# CTHT_0004430 (Putative kinesin family protein), Chaetomium thermophilum

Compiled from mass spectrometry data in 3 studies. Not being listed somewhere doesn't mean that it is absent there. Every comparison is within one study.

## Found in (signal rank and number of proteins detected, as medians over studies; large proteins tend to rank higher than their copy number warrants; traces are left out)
  mycelium — #1200 of 3700 (1 study)
  cultured cells — #2800 of 5000 (1 study)

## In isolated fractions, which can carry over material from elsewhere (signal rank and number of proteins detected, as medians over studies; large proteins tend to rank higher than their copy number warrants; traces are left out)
  cultured cells, high-molecular-weight SEC fractions — #610 of 3000 (1 study)